cbbKC (Phosphoglycerate kinase, chromosomal), Cupriavidus necator

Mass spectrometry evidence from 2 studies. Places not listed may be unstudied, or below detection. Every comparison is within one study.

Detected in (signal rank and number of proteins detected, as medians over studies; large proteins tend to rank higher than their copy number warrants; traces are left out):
  cultured cells: no. 84 of 3100 (2 studies, 11 to 160)

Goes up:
  dilution rate 0.25 per h vs 0.05 per h, both fructose-limited, in Cupriavidus necator H16 cells from substrate-limited chemostats: 2.3x (n=4)
  dilution rate 0.25 per h vs 0.05 per h, both formate-limited, in Cupriavidus necator H16 cells from substrate-limited chemostats: 2.7x (n=4)

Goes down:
  5% CO2 vs 0.05% CO2, in Cupriavidus necator H16 strain 2071 autotrophic cultures: 3.4x (n=3)